## Francisella tularensis LemA-like protein (FTN_0391) [A0Q4X9]

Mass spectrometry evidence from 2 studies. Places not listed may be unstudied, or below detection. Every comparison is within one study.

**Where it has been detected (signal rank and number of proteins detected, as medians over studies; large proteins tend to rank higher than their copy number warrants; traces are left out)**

cultured cells — no. 150 of 1300 (1 study)

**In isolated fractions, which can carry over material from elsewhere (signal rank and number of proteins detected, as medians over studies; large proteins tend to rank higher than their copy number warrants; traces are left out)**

cultured cells, membranes — no. 260 of 1100 (1 study)

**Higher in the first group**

lpxD1 null mutant vs wild type, both at 18 °C, in membrane-enriched fraction of Francisella tularensis subsp. novicida U112 cultures: 2.4× (n=3)
lpxD1 null mutant vs wild type, both at 25 °C, in membrane-enriched fraction of Francisella tularensis subsp. novicida U112 cultures: 3.6× (n=3)